Plasma eicosanoids in Pirc rats: high-dose TP-252 with versus without naproxen

Male F344 Pirc rats, an Apc-mutant model of familial adenomatous polyposis, were fed high-dose TP-252 (a stable form of EPA, 3% EPA) for 20 weeks, with or without 200 ppm naproxen in the diet. Naproxen is a non-selective NSAID that inhibits cyclooxygenases 1 and 2. This comparison isolates the added effect of naproxen on plasma oxylipins in animals already receiving the omega-3 supplement.

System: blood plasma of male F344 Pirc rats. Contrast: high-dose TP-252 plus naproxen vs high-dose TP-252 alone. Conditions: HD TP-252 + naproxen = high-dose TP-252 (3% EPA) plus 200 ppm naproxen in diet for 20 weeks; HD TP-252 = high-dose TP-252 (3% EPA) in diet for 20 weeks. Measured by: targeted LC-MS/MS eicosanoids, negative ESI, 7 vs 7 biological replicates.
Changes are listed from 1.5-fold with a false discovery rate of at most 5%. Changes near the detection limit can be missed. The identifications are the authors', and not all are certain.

Of 82 compounds compared, none was higher and 2 lower in “HD TP-252 + naproxen” than in “HD TP-252”.

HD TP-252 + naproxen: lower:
PGE2: 2.4-fold, q=0.02; 8(S),15(S)-DiHETE: 1.7-fold, q=0.03.

PGE2 is lower with naproxen, as expected for an arachidonate cyclooxygenase product. 8(S),15(S)-DiHETE is also lower.